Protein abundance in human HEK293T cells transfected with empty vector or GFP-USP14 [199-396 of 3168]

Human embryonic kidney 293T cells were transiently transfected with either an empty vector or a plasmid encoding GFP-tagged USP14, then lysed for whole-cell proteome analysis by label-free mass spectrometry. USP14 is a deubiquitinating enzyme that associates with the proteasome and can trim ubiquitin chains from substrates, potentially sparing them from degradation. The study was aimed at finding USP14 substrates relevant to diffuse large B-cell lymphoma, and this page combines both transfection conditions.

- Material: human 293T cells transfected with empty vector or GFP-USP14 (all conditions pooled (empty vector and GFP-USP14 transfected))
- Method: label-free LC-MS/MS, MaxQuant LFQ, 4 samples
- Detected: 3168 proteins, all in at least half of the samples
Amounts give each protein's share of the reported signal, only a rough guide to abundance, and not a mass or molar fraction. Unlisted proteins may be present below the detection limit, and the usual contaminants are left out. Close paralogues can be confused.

Rank	Gene	Protein id	Protein name	Amount (%)
199	HINT1	P49773	Adenosine 5'-monophosphoramidase HINT1	0.1
200	HSPH1	Q92598	Heat shock protein 105 kDa	0.1
201	ILF2	Q12905	Interleukin enhancer-binding factor 2	0.1
202	RPL8	P62917	Large ribosomal subunit protein uL2	0.1
203	TUBB2B	Q9BVA1	Tubulin beta-2B chain	0.1
204	RPL18A	Q02543	Large ribosomal subunit protein eL20	0.1
205	RBBP4	Q09028	Histone-binding protein RBBP4	0.1
206	PRDX2	P32119	Peroxiredoxin-2	0.1
207	ST13/ST13P4/ST13P5	P50502	Hsc70-interacting protein	0.1
208	SF3B3	Q15393	Splicing factor 3B subunit 3	0.1
209	CS	O75390	Citrate synthase, mitochondrial	0.1
210	RPL12	P30050	Large ribosomal subunit protein uL11	0.1
211	RPL23	P62829	Large ribosomal subunit protein uL14	0.1
212	CSE1L	P55060	Exportin-2	0.1
213	RPS19	P39019	Small ribosomal subunit protein eS19	0.1
214	TLN1	Q9Y490	Talin-1	0.099
215	PPP2R1A	P30153	Serine/threonine-protein phosphatase 2A 65 kDa regulatory subunit A alpha isoform	0.099
216	RPL11	P62913	Large ribosomal subunit protein uL5	0.098
217	MYH10	P35580	Myosin-10	0.096
218	GARS1	P41250	Glycine--tRNA ligase	0.096
219	CEP170	Q5SW79	Centrosomal protein of 170 kDa	0.096
220	SPTAN1	Q13813	Spectrin alpha chain, non-erythrocytic 1	0.096
221	RPS13	P62277	Small ribosomal subunit protein uS15	0.095
222	ALDH18A1	P54886	Delta-1-pyrroline-5-carboxylate synthase	0.095
223	IGF2BP1	Q9NZI8	Insulin-like growth factor 2 mRNA-binding protein 1	0.095
224	TPR	P12270	Nucleoprotein TPR	0.094
225	SND1	Q7KZF4	Staphylococcal nuclease domain-containing protein 1	0.094
226	RPS18	P62269	Small ribosomal subunit protein uS13	0.094
227	RPLP1	P05386	Large ribosomal subunit protein P1	0.094
228	VDAC1	P21796	Non-selective voltage-gated ion channel VDAC1	0.094
229	AARS1	P49588	Alanine--tRNA ligase, cytoplasmic	0.093
230	PHB2	Q99623	Prohibitin-2	0.093
231	RPL23A	P62750	Large ribosomal subunit protein uL23	0.093
232	AK2	P54819	Adenylate kinase 2, mitochondrial	0.091
233	RUVBL1	Q9Y265	RuvB-like 1	0.09
234	MCM3	P25205	DNA replication licensing factor MCM3	0.09
235	MCM7	P33993	DNA replication licensing factor MCM7	0.089
236	TRAP1	Q12931	Heat shock protein 75 kDa, mitochondrial	0.089
237	RPL32	P62910	Large ribosomal subunit protein eL32	0.088
238	DDX5	P17844	Probable ATP-dependent RNA helicase DDX5	0.087
239	RPL27	P61353	Large ribosomal subunit protein eL27	0.087
240	EEF1D	P29692	Elongation factor 1-delta	0.087
241	RPL14	P50914	Large ribosomal subunit protein eL14	0.086
242	HNRNPA0	Q13151	Heterogeneous nuclear ribonucleoprotein A0	0.086
243	RPS20	P60866	Small ribosomal subunit protein uS10	0.086
244	NOP56	O00567	Nucleolar protein 56	0.085
245	PRPF19	Q9UMS4	Pre-mRNA-processing factor 19	0.085
246	MDH1	P40925	Malate dehydrogenase, cytoplasmic	0.085
247	EIF4A3	P38919	Eukaryotic initiation factor 4A-III	0.085
248	PDIA4	P13667	Protein disulfide-isomerase A4	0.085
249	NASP	P49321	Nuclear autoantigenic sperm protein	0.084
250	TUBB8	Q3ZCM7	Tubulin beta-8 chain	0.084
251	SARS1	P49591	Serine--tRNA ligase, cytoplasmic	0.083
252	HMGB2	P26583	High mobility group protein B2	0.083
253	CAD	P27708	Multifunctional protein CAD	0.082
254	AKR1B1	P15121	Aldo-keto reductase family 1 member B1	0.082
255	ANXA2/ANXA2P2	P07355	Annexin A2	0.082
256	LARS1	Q9P2J5	Leucine--tRNA ligase, cytoplasmic	0.082
257	EIF3B	P55884	Eukaryotic translation initiation factor 3 subunit B	0.082
258	PTGES3	Q15185	Prostaglandin E synthase 3	0.082
259	RAB7A	P51149	Ras-related protein Rab-7a	0.082
260	SSRP1	Q08945	FACT complex subunit SSRP1	0.08
261	DARS1	P14868	Aspartate--tRNA ligase, cytoplasmic	0.08
262	RPL13A	P40429	Large ribosomal subunit protein uL13	0.08
263	DHX15	O43143	ATP-dependent RNA helicase DHX15	0.08
264	FBL	P22087	rRNA 2'-O-methyltransferase fibrillarin	0.079
265	NACA	Q13765	Nascent polypeptide-associated complex subunit alpha	0.079
266	RPL30	P62888	Large ribosomal subunit protein eL30	0.079
267	DDB1	Q16531	DNA damage-binding protein 1	0.078
268	TFRC	P02786	Transferrin receptor protein 1	0.078
269	G3BP1	Q13283	Ras GTPase-activating protein-binding protein 1	0.077
270	CACYBP	Q9HB71	Calcyclin-binding protein	0.077
271	RPS25	P62851	Small ribosomal subunit protein eS25	0.077
272	MSN	P26038	Moesin	0.076
273	FUS	P35637	RNA-binding protein FUS	0.076
274	RBMX	P38159	RNA-binding motif protein, X chromosome	0.076
275	ERH	P84090	Enhancer of rudimentary homolog	0.076
276	XPO1	O14980	Exportin-1	0.075
277	RPS14	P62263	Small ribosomal subunit protein uS11	0.075
278	COPA	P53621	Coatomer subunit alpha	0.075
279	MARS1	P56192	Methionine--tRNA ligase, cytoplasmic	0.074
280	PDIA6	Q15084	Protein disulfide-isomerase A6	0.074
281	EIF4G1	Q04637	Eukaryotic translation initiation factor 4 gamma 1	0.074
282	HADHA	P40939	Trifunctional enzyme subunit alpha, mitochondrial	0.074
283	ANP32A	P39687	Acidic leucine-rich nuclear phosphoprotein 32 family member A	0.074
284	VDAC2	P45880	Non-selective voltage-gated ion channel VDAC2	0.074
285	RUVBL2	Q9Y230	RuvB-like 2	0.074
286	RPL17	P18621	Large ribosomal subunit protein uL22	0.074
287	SPTBN1	Q01082	Spectrin beta chain, non-erythrocytic 1	0.073
288	MYBBP1A	Q9BQG0	Myb-binding protein 1A	0.073
289	EIF3C/EIF3CL	Q99613	Eukaryotic translation initiation factor 3 subunit C	0.073
290	RPS17	P08708	Small ribosomal subunit protein eS17	0.073
291	VCL	P18206	Vinculin	0.072
292	OAT	P04181	Ornithine aminotransferase, mitochondrial	0.072
293	MCM2	P49736	DNA replication licensing factor MCM2	0.072
294	MCM4	P33991	DNA replication licensing factor MCM4	0.071
295	PRKCSH	P14314	Glucosidase 2 subunit beta	0.07
296	PPP1CA	P62136	Serine/threonine-protein phosphatase PP1-alpha catalytic subunit	0.07
297	CKMT1A	P12532	Creatine kinase U-type, mitochondrial	0.07
298	RARS1	P54136	Arginine--tRNA ligase, cytoplasmic	0.07
299	RPL24	P83731	Large ribosomal subunit protein eL24	0.069
300	TMPO	P42166	Lamina-associated polypeptide 2, isoform alpha	0.069
301	CHD4	Q14839	Chromodomain-helicase-DNA-binding protein 4	0.068
302	RBBP7	Q16576	Histone-binding protein RBBP7	0.068
303	LTA4H	P09960	Leukotriene A-4 hydrolase	0.068
304	RANGAP1	P46060	Ran GTPase-activating protein 1	0.067
305	RTCB	Q9Y3I0	RNA-splicing ligase RtcB homolog	0.067
306	RPN2	P04844	Dolichyl-diphosphooligosaccharide--protein glycosyltransferase subunit 2	0.067
307	DDX1	Q92499	ATP-dependent RNA helicase DDX1	0.067
308	PSMD2	Q13200	26S proteasome non-ATPase regulatory subunit 2	0.067
309	ASNS	P08243	Asparagine synthetase [glutamine-hydrolyzing]	0.067
310	PRDX4	Q13162	Peroxiredoxin-4	0.067
311	RPL19	P84098	Large ribosomal subunit protein eL19	0.066
312	YWHAQ	P27348	14-3-3 protein theta	0.066
313	SLC25A5	P05141	ADP/ATP translocase 2	0.066
314	PSMA6	P60900	Proteasome subunit alpha type-6	0.066
315	MCM5	P33992	DNA replication licensing factor MCM5	0.066
316	HYOU1	Q9Y4L1	Hypoxia up-regulated protein 1	0.066
317	ACACA	Q13085	Acetyl-CoA carboxylase 1	0.066
318	SRSF7	Q16629	Serine/arginine-rich splicing factor 7	0.066
319	RPL27A	P46776	Large ribosomal subunit protein uL15	0.066
320	ALYREF	Q86V81	THO complex subunit 4	0.066
321	PRDX3	P30048	Thioredoxin-dependent peroxide reductase, mitochondrial	0.066
322	BCLAF1	Q9NYF8	Bcl-2-associated transcription factor 1	0.066
323	RPL31	P62899	Large ribosomal subunit protein eL31	0.065
324	HNRNPR	O43390	Heterogeneous nuclear ribonucleoprotein R	0.065
325	U2AF2	P26368	Splicing factor U2AF 65 kDa subunit	0.065
326	RSL1D1	O76021	Ribosomal L1 domain-containing protein 1	0.065
327	PDCD6IP	Q8WUM4	Programmed cell death 6-interacting protein	0.065
328	MYL6	P60660	Myosin light polypeptide 6	0.065
329	FLNB	O75369	Filamin-B	0.065
330	IQGAP1	P46940	Ras GTPase-activating-like protein IQGAP1	0.064
331	KHDRBS1	Q07666	KH domain-containing, RNA-binding, signal transduction-associated protein 1	0.064
332	EIF2S3/EIF2S3B	P41091	Eukaryotic translation initiation factor 2 subunit 3	0.064
333	PSMA1	P25786	Proteasome subunit alpha type-1	0.064
334	PSMA4	P25789	Proteasome subunit alpha type-4	0.064
335	QARS1	P47897	Glutamine--tRNA ligase	0.063
336	TBCA	O75347	Tubulin-specific chaperone A	0.063
337	LRRC59	Q96AG4	Leucine-rich repeat-containing protein 59	0.063
338	CAP1	Q01518	Adenylyl cyclase-associated protein 1	0.062
339	RPL35	P42766	Large ribosomal subunit protein uL29	0.062
340	IMMT	Q16891	MICOS complex subunit MIC60	0.062
341	CTPS1	P17812	CTP synthase 1	0.061
342	SNRPN/SNRPB	P63162	Small nuclear ribonucleoprotein-associated protein N	0.061
343	RPL22	P35268	Large ribosomal subunit protein eL22	0.061
344	PRMT1	Q99873	Protein arginine N-methyltransferase 1	0.061
345	PNP	P00491	Purine nucleoside phosphorylase	0.061
346	MCM6	Q14566	DNA replication licensing factor MCM6	0.06
347	RPS6	P62753	Small ribosomal subunit protein eS6	0.06
348	SRSF3	P84103	Serine/arginine-rich splicing factor 3	0.06
349	SUPT16H	Q9Y5B9	FACT complex subunit SPT16	0.06
350	ARF1/ARF3	P84077	ADP-ribosylation factor 1	0.059
351	MIF	P14174	Macrophage migration inhibitory factor	0.059
352	ESD	P10768	S-formylglutathione hydrolase	0.059
353	NUMA1	Q14980	Nuclear mitotic apparatus protein 1	0.059
354	FUBP1	Q96AE4	Far upstream element-binding protein 1	0.059
355	RPL28	P46779	Large ribosomal subunit protein eL28	0.059
356	UBE2N/UBE2NL	P61088	Ubiquitin-conjugating enzyme E2 N	0.058
357	BSG	P35613	Basigin	0.058
358	UQCRC2	P22695	Cytochrome b-c1 complex subunit 2, mitochondrial	0.058
359	PSMD11	O00231	26S proteasome non-ATPase regulatory subunit 11	0.058
360	PRPS1	P60891	Ribose-phosphate pyrophosphokinase 1	0.058
361	RPS23	P62266	Small ribosomal subunit protein uS12	0.058
362	RPS15A	P62244	Small ribosomal subunit protein uS8	0.057
363	RPS10	P46783	Small ribosomal subunit protein eS10	0.057
364	ELAVL1	Q15717	ELAV-like protein 1	0.057
365	PSMD1	Q99460	26S proteasome non-ATPase regulatory subunit 1	0.057
366	NAA15	Q9BXJ9	N-alpha-acetyltransferase 15, NatA auxiliary subunit	0.057
367	ANXA6	P08133	Annexin A6	0.056
368	ACAT2	Q9BWD1	Acetyl-CoA acetyltransferase, cytosolic	0.056
369	RPL21	P46778	Large ribosomal subunit protein eL21	0.056
370	PCMT1	P22061	Protein-L-isoaspartate(D-aspartate) O-methyltransferase	0.056
371	TPT1	P13693	Translationally-controlled tumor protein	0.056
372	SAFB2	Q14151	Scaffold attachment factor B2	0.055
373	PSMA7	O14818	Proteasome subunit alpha type-7	0.055
374	RBM14	Q96PK6	RNA-binding protein 14	0.055
375	MACROH2A1	O75367	Core histone macro-H2A.1	0.055
376	UBE2L3/UBE2L5	P68036	Ubiquitin-conjugating enzyme E2 L3	0.055
377	GTF2I	P78347	General transcription factor II-I	0.054
378	NUTF2	P61970	Nuclear transport factor 2	0.054
379	TALDO1	P37837	Transaldolase	0.054
380	PSMD3	O43242	26S proteasome non-ATPase regulatory subunit 3	0.054
381	DHX30	Q7L2E3	ATP-dependent RNA helicase DHX30	0.054
382	DEK	P35659	Protein DEK	0.054
383	ECHS1	P30084	Enoyl-CoA hydratase, mitochondrial	0.054
384	DUT	P33316	Deoxyuridine 5'-triphosphate nucleotidohydrolase, mitochondrial	0.054
385	SNRPD2	P62316	Small nuclear ribonucleoprotein Sm D2	0.053
386	PSMB5	P28074	Proteasome subunit beta type-5	0.053
387	HSD17B10	Q99714	3-hydroxyacyl-CoA dehydrogenase type-2	0.053
388	PSMA5	P28066	Proteasome subunit alpha type-5	0.053
389	SNRPD3	P62318	Small nuclear ribonucleoprotein Sm D3	0.053
390	NPEPPS	P55786	Puromycin-sensitive aminopeptidase	0.053
391	COPB1	P53618	Coatomer subunit beta	0.053
392	YBX3	P16989	Y-box-binding protein 3	0.053
393	TOP1	P11387	DNA topoisomerase 1	0.053
394	HUWE1	Q7Z6Z7	E3 ubiquitin-protein ligase HUWE1	0.053
395	EIF3L	Q9Y262	Eukaryotic translation initiation factor 3 subunit L	0.052
396	SERPINH1	P50454	Serpin H1	0.052